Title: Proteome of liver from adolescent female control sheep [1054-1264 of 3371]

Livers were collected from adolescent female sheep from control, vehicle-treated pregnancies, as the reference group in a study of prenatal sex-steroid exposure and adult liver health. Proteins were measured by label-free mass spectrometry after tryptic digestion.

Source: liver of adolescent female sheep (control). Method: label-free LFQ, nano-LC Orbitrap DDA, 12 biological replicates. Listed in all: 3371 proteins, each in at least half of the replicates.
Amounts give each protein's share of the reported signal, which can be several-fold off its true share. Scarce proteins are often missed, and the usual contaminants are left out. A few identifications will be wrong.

NADH dehydrogenase [ubiquinone] iron-sulfur protein 8, mitochondrial (NDUFS8) from Bos taurus: 61 ppm; Uncharacterized protein (HSPA4) from Ovis aries: 61 ppm; Uridine phosphorylase (UPP2) from Bos taurus: 61 ppm; Ubiquitin-like modifier-activating enzyme 1 (UBA1) from Bos taurus: 61 ppm; Prostaglandin E synthase 2 (PTGES2) from Bos taurus: 61 ppm; D-amino acid oxidase (DAO) from Ovis aries: 61 ppm; Asporin (ASPN) from Bos taurus: 60 ppm, detected in 11 of 12; Small ribosomal subunit protein eS19 (RPS19) from Bos taurus: 60 ppm, detected in 11 of 12; PTEN induced putative kinase 1 (PINK1) from Equus caballus: 60 ppm, detected in 7 of 12; Carnitine palmitoyltransferase 2 (CPT2) from Equus caballus: 60 ppm, detected in 11 of 12; Stress-induced-phosphoprotein 1 (STIP1) from Bos taurus: 60 ppm; Flotillin-1 (FLOT1) from Bos taurus: 60 ppm; Arginine--tRNA ligase, cytoplasmic (RARS1) from Bos taurus: 60 ppm; Exportin 1 (XPO1) from Equus caballus: 60 ppm; Zinc finger protein 423 (ZNF423) from Equus caballus: 59 ppm, detected in 9 of 12; Mitochondrial 2-oxoglutarate/malate carrier protein (SLC25A11) from Ovis aries: 59 ppm.
Mannosyl-oligosaccharide glucosidase (MOGS) from Ovis aries: 59 ppm; Elongin-C (ELOC) from Bos taurus: 59 ppm; Tetraspanin (CD81) from Ovis aries: 59 ppm; DnaJ homolog subfamily C member 3 (DNAJC3) from Bos taurus: 59 ppm, detected in 11 of 12; Complement component 4A (LOC617696) from Bos taurus: 59 ppm; Hydroxysteroid 17-beta dehydrogenase 14 (HSD17B14) from Ovis aries: 59 ppm; Aspartyl aminopeptidase (DNPEP) from Bos taurus: 59 ppm; Beta-2-glycoprotein 1 (APOH) from Bos taurus: 58 ppm; NADH dehydrogenase [ubiquinone] 1 beta subcomplex subunit 8, mitochondrial (NDUFB8) from Bos taurus: 58 ppm; Heterogeneous nuclear ribonucleoprotein R (HNRNPR) from Bos taurus: 58 ppm; 2-oxoisovalerate dehydrogenase subunit beta, mitochondrial (BCKDHB) from Bos taurus: 58 ppm; Isoleucyl-tRNA synthetase 2, mitochondrial (IARS2) from Ovis aries: 58 ppm; Carboxylic ester hydrolase (BREH1) from Bos taurus: 58 ppm; Ribosomal protein S23 (RPS23) from Ovis aries: 58 ppm; 15-hydroxyprostaglandin dehydrogenase [NAD(+)] (HPGD) from Bos taurus: 57 ppm; 2,4-dienoyl CoA reductase 2 (DECR2) from Bos taurus: 57 ppm.
NADH:ubiquinone oxidoreductase subunit B9 (NDUFB9) from Ovis aries: 57 ppm; Complement C5 (C5) from Ovis aries: 57 ppm; AP complex subunit beta (AP1B1) from Bos taurus: 56 ppm; Nicotinate-nucleotide pyrophosphorylase [carboxylating] (W5P6S5) from Ovis aries: 56 ppm; 3-hydroxy-3-methylglutaryl coenzyme A synthase (HMGCS1) from Ovis aries: 56 ppm; Legumain (LGMN) from Ovis aries: 56 ppm; Saposin-B-Val (PSAP) from Sus scrofa: 56 ppm, detected in 11 of 12; Ubiquitin-conjugating enzyme E2 L3 (UBE2L3) from Bos taurus: 56 ppm; Proteasome subunit beta type-4 (PSMB4) from Bos taurus: 56 ppm; IQ motif containing GTPase activating protein 1 (IQGAP1) from Ovis aries: 56 ppm; 4-aminobutyrate aminotransferase (ABAT) from Bos taurus: 55 ppm; VPS51, GARP complex subunit (VPS51) from Equus caballus: 55 ppm, detected in 11 of 12; Stomatin (STOM) from Sus scrofa: 55 ppm; Indoleamine 2,3-dioxygenase 2 (IDO2) from Ovis aries: 55 ppm; Cytochrome P450 2C18 (CYP2C18) from Ovis aries: 55 ppm; Large ribosomal subunit protein eL15 (RPL15) from Bos taurus: 55 ppm.
PDZ and LIM domain 5 (PDLIM5) from Ovis aries: 55 ppm; ZC3HAV1 from Ovis aries: 55 ppm; Guanidinoacetate N-methyltransferase (GAMT) from Sus scrofa: 55 ppm, detected in 11 of 12; StAR related lipid transfer domain containing 10 (STARD10) from Equus caballus: 55 ppm; Proteasome 26S subunit, non-ATPase 13 (PSMD13) from Ovis aries: 55 ppm; Uncharacterized protein (LOC101106641) from Ovis aries: 55 ppm; Uncharacterized protein (LOC101102413) from Ovis aries: 55 ppm; Solute carrier organic anion transporter family member (SLCO2B1) from Ovis aries: 55 ppm; SH3 domain-binding glutamic acid-rich-like protein 3 (SH3BGRL3) from Bos taurus: 54 ppm; Periostin (POSTN) from Ovis aries: 54 ppm; Beta-hexosaminidase (HEXB) from Ovis aries: 54 ppm; Proteasome 26S ATPase subunit 1 (PSMC1) from Bos taurus: 54 ppm; G protein subunit alpha i2 (GNAI2) from Bos taurus: 54 ppm; Proteasome subunit alpha type-3 (PSMA3) from Bos taurus: 54 ppm; Eukaryotic translation initiation factor 2 subunit 3 (EIF2S3) from Bos taurus: 54 ppm; Erlin-2 (ERLIN2) from Bos taurus: 53 ppm.
Transforming protein RhoA (RHOA) from Bos taurus: 53 ppm; Rab GDP dissociation inhibitor alpha (GDI1) from Bos taurus: 53 ppm; Uncharacterized protein (TFG) from Bos taurus: 53 ppm; Angiotensinogen (AGT) from Ovis aries: 53 ppm; Beta-carotene oxygenase 2 (BCO2) from Ovis aries: 53 ppm; L-caldesmon (CALD1) from Bos taurus: 53 ppm; Utrophin (UTRN) from Ovis aries: 53 ppm; Kynurenine aminotransferase 1 (KYAT1) from Ovis aries: 53 ppm; Uncharacterized protein (SEPHS2) from Ovis aries: 53 ppm; Collagen type I alpha 1 chain (COL1A1) from Ovis aries: 53 ppm; Phosphoglucomutase 2 (PGM2) from Ovis aries: 53 ppm; Ras-related protein Rap-1A (RAP1A) from Bos taurus: 53 ppm; Splicing factor 3b subunit 1 (SF3B1) from Bos taurus: 53 ppm; Complement component C3 (C3) from Ovis aries: 53 ppm, detected in 11 of 12; Metal response element binding transcription factor 2 (MTF2) from Sus scrofa: 52 ppm; Peptidyl-prolyl cis-trans isomerase FKBP1A (FKBP1A) from Bos taurus: 52 ppm.
NADH:ubiquinone oxidoreductase subunit B7 (NDUFB7) from Ovis aries: 52 ppm; Leucine rich pentatricopeptide repeat containing (LRPPRC) from Ovis aries: 52 ppm; Mucin-2 (A0A286ZT61) from Sus scrofa: 52 ppm; Receptor interacting serine/threonine kinase 1 (RIPK1) from Bos taurus: 52 ppm, detected in 11 of 12; BCL2 like 13 (BCL2L13) from Bos taurus: 52 ppm; Amine oxidase (W5NRF4) from Ovis aries: 52 ppm, detected in 11 of 12; Annexin (ANXA5) from Ovis aries: 52 ppm; Small ribosomal subunit protein uS13 (RPS18) from Bos taurus: 51 ppm; Selenocysteine lyase (SCLY) from Bos taurus: 51 ppm; Uncharacterized protein (SIAE) from Bos taurus: 51 ppm, detected in 11 of 12; Mitochondrial pyruvate carrier (MPC2) from Sus scrofa: 51 ppm; Transaldolase (TALDO1) from Bos taurus: 51 ppm; Sorting nexin (SNX5) from Ovis aries: 51 ppm; Coatomer subunit delta (ARCN1) from Bos taurus: 51 ppm; Coronin (CORO1C) from Bos taurus: 51 ppm; Uncharacterized protein (W5P2K5) from Ovis aries: 51 ppm, detected in 10 of 12.
Ran-specific GTPase-activating protein (RANBP1) from Bos taurus: 51 ppm; Histidine ammonia-lyase (HAL) from Ovis aries: 51 ppm; Small ribosomal subunit protein uS8 (RPS15A) from Bos taurus: 51 ppm; Uncharacterized protein (SYNCRIP) from Sus scrofa: 51 ppm; Alpha-tocopherol transfer protein (TTPA) from Ovis aries: 51 ppm; Eukaryotic translation initiation factor 3 subunit A (EIF3A) from Equus caballus: 50 ppm; NAD-capped RNA hydrolase NUDT12 (NUDT12) from Bos taurus: 50 ppm; Proteasome 26S subunit, non-ATPase 6 (PSMD6) from Equus caballus: 50 ppm; Large ribosomal subunit protein uL22 (RPL17) from Bos taurus: 50 ppm; ADP-ribosylation factor 4 (ARF4) from Bos taurus: 50 ppm; Cytochrome P450 2C33v4 (CYP2C33v4) from Sus scrofa: 50 ppm; 14 kDa phosphohistidine phosphatase (PHPT1) from Bos taurus: 50 ppm; Serine/threonine-protein phosphatase 2A 55 kDa regulatory subunit B alpha isoform (PPP2R2A) from Sus scrofa: 50 ppm; Insulin-degrading enzyme (IDE) from Bos taurus: 50 ppm; Pancreatic trypsin inhibitor (P00974) from Bos taurus: 50 ppm; Ras-related protein Rab-14 (RAB14) from Sus scrofa: 50 ppm.
Solute carrier organic anion transporter family member (SLCO1B3) from Ovis aries: 50 ppm; AP-2 complex subunit mu (AP2M1) from Bos taurus: 50 ppm; Perilipin (PLIN3) from Capra hircus: 50 ppm; N-acetylneuraminate synthase (NANS) from Bos taurus: 50 ppm; Thioredoxin reductase 1 (TXNRD1) from Ovis aries: 50 ppm; Thimet oligopeptidase (THOP1) from Bos taurus: 49 ppm; Fibulin-1 (FBLN1) from Equus caballus: 49 ppm, detected in 9 of 12; Nitrilase 1 (NIT1) from Ovis aries: 49 ppm; RNA polymerase II associated protein 1 (RPAP1) from Ovis aries: 49 ppm, detected in 11 of 12; Uncharacterized protein (RAB6A) from Bos taurus: 49 ppm; Cytochrome P450 3A24 (CYP3A24) from Ovis aries: 49 ppm; Protein S100-A10 (S100A10) from Bos taurus: 49 ppm; OCIA domain-containing protein 1 (Ociad1) from Bos taurus: 49 ppm; Adapter SH3BGRL (SH3BGRL) from Bos taurus: 49 ppm; Actin-related protein 2/3 complex subunit (ARPC1B) from Sus scrofa: 49 ppm; KH-type splicing regulatory protein (KHSRP) from Bos taurus: 49 ppm.
Unconventional myosin-Ic (MYO1C) from Bos taurus: 49 ppm; Non-selective voltage-gated ion channel VDAC3 (VDAC3) from Bos taurus: 49 ppm; Cytochrome P450 family 27 subfamily A member 1 (CYP27A1) from Ovis aries: 49 ppm; FAD dependent oxidoreductase domain containing 1 (FOXRED1) from Ovis aries: 49 ppm; Heparan sulfate proteoglycan 2 (HSPG2) from Bos taurus: 49 ppm; Coatomer subunit epsilon (COPE) from Bos taurus: 48 ppm; Methylenetetrahydrofolate dehydrogenase (Q6QA71) from Sus scrofa: 48 ppm, detected in 9 of 12; Uncharacterized protein (DDX3X) from Bos taurus: 48 ppm; Actin-related protein 2/3 complex subunit 2 (ARPC2) from Bos taurus: 48 ppm; Tryptophan--tRNA ligase, cytoplasmic (WARS1) from Bos taurus: 48 ppm; DnaJ heat shock protein family (Hsp40) member C12 (DNAJC12) from Ovis aries: 48 ppm; G protein pathway suppressor 1 (GPS1) from Sus scrofa: 48 ppm; Peptidyl-prolyl cis-trans isomerase FKBP3 (FKBP3) from Bos taurus: 48 ppm; Cysteine and glycine-rich protein 1 (CSRP1) from Bos taurus: 48 ppm; Septin-11 (SEPTIN11) from Bos taurus: 47 ppm; Galectin (LGALS2) from Ovis aries: 47 ppm.
Solute carrier family 22 member 1 (SLC22A1) from Ovis aries: 47 ppm; Choline dehydrogenase (CHDH) from Bos taurus: 47 ppm; NADH:ubiquinone oxidoreductase subunit S5 (NDUFS5) from Ovis aries: 47 ppm; Heterogeneous nuclear ribonucleoprotein H1 (HNRNPH1) from Sus scrofa: 47 ppm; Proteasome subunit beta type-6 (PSMB6) from Bos taurus: 47 ppm; Glutathione-disulfide reductase (GSR) from Equus caballus: 47 ppm; Ubiquitinyl hydrolase 1 (USP5) from Ovis aries: 47 ppm; Calcyclin-binding protein (CACYBP) from Bos taurus: 47 ppm; Large ribosomal subunit protein eL13 (RPL13) from Bos taurus: 47 ppm; Uncharacterized protein (TJP2) from Bos taurus: 46 ppm, detected in 11 of 12; Importin 5 (IPO5) from Ovis aries: 46 ppm; Calcium-transporting ATPase (ATP2A2) from Bos taurus: 46 ppm; Fibrinogen beta chain (FGB) from Equus caballus: 46 ppm; Pyroglutamyl-peptidase I (PGPEP1) from Bos taurus: 46 ppm; Very-long-chain (3R)-3-hydroxyacyl-CoA dehydratase (HACD3) from Ovis aries: 46 ppm; Lysophosphatidylglycerol acyltransferase 1 (LPGAT1) from Bos taurus: 46 ppm.
Tropomyosin alpha-1 chain (TPM1) from Sus scrofa: 46 ppm; Glutathione S-transferase 3, mitochondrial (MGST3) from Bos taurus: 45 ppm; Thiamine pyrophosphokinase (TPK1) from Ovis aries: 45 ppm; Acyl-CoA synthetase short chain family member 2 (ACSS2) from Ovis aries: 45 ppm; Glyoxylate and hydroxypyruvate reductase (GRHPR) from Ovis aries: 45 ppm; Acidic leucine-rich nuclear phosphoprotein 32 family member B (ANP32B) from Ovis aries: 45 ppm; Uncharacterized protein (W5PJT9) from Ovis aries: 45 ppm, detected in 7 of 12; Uncharacterized protein (W5PBC0) from Ovis aries: 45 ppm; Squalene synthase (FDFT1) from Bos taurus: 45 ppm; Uncharacterized protein (LOC101122926) from Ovis aries: 45 ppm, detected in 11 of 12; Nidogen 1 (NID1) from Ovis aries: 45 ppm; Calpastatin isoform III (CAST) from Ovis aries: 45 ppm; Carboxylic ester hydrolase (LOC101116756) from Ovis aries: 45 ppm; Uncharacterized protein (YBX1) from Sus scrofa: 45 ppm; Cathepsin L (CTSV) from Capra hircus: 45 ppm; Insulin like growth factor 2 receptor (IGF2R) from Ovis aries: 45 ppm.
Thioredoxin reductase 2 (TXNRD2) from Ovis aries: 45 ppm; Proteasome (Prosome, macropain) 26S subunit, non-ATPase, 14 (PSMD14) from Bos taurus: 44 ppm; 6-phosphogluconolactonase (PGLS) from Bos taurus: 44 ppm; RNA-binding motif protein, X chromosome (RBMX) from Bos taurus: 44 ppm; Peptidase M20 domain containing 1 (PM20D1) from Ovis aries: 44 ppm; Translocon-associated protein subunit alpha (SSR1) from Bos taurus: 44 ppm; Uncharacterized protein (W5P6M0) from Ovis aries: 44 ppm; Uncharacterized protein (NDUFA11) from Ovis aries: 44 ppm; Enoyl-CoA hydratase and 3-hydroxyacyl CoA dehydrogenase (EHHADH) from Sus scrofa: 44 ppm; Lysine--tRNA ligase (KARS) from Bos taurus: 44 ppm; Selenide, water dikinase 1 (SEPHS1) from Bos taurus: 44 ppm; Bleomycin hydrolase (BLMH) from Ovis aries: 44 ppm; Reticulon (RTN4) from Bos taurus: 44 ppm; Glutaryl-CoA dehydrogenase, mitochondrial (GCDH) from Sus scrofa: 44 ppm, detected in 7 of 12; Prolyl endopeptidase (PREP) from Ovis aries: 44 ppm; A-kinase anchoring protein 13 (AKAP13) from Ovis aries: 43 ppm, detected in 11 of 12.
Serine/threonine-protein phosphatase 2A activator (PTPA) from Bos taurus: 43 ppm; Ribosome binding protein 1 (RRBP1) from Bos taurus: 43 ppm; Serpin A3-3 (SERPINA3-3/SERPINA3-4) from Bos taurus: 43 ppm, detected in 6 of 12; Glutamate--cysteine ligase regulatory subunit (GCLM) from Bos taurus: 43 ppm; SRP receptor alpha subunit (SRPRA) from Ovis aries: 43 ppm; Eukaryotic translation initiation factor 3 subunit L (EIF3L) from Bos taurus: 43 ppm; Lysosomal-associated membrane protein 2 (LAMP2) from Bos taurus: 43 ppm; Interferon stimulated gene 17 (ISG17) from Capra hircus: 43 ppm; ATP synthase F(1) complex subunit delta, mitochondrial (ATP5F1D) from Bos taurus: 43 ppm; Large ribosomal subunit protein eL28 (RPL28) from Bos taurus: 43 ppm, detected in 10 of 12; Ubiquilin 1 (UBQLN1) from Ovis aries: 42 ppm; Hemoglobin subunit beta (HBB) from Bos taurus: 42 ppm, detected in 11 of 12; Cell division control protein 42 homolog (CDC42) from Bos taurus: 42 ppm; Ubiquitin-ribosomal protein eS31 fusion protein (RPS27A/UBA52) from Bos taurus: 42 ppm; NADH dehydrogenase [ubiquinone] 1 alpha subcomplex subunit 6 (NDUFA6) from Bos taurus: 42 ppm; ER membrane protein complex subunit 3 (EMC3) from Bos taurus: 42 ppm, detected in 11 of 12.
Glutamine-dependent NAD(+) synthetase (NADSYN1) from Ovis aries: 42 ppm; Galactose-1-phosphate uridylyltransferase (GALT) from Ovis aries: 42 ppm; Ski2 like RNA helicase 2 (SKIV2L2) from Bos taurus: 42 ppm.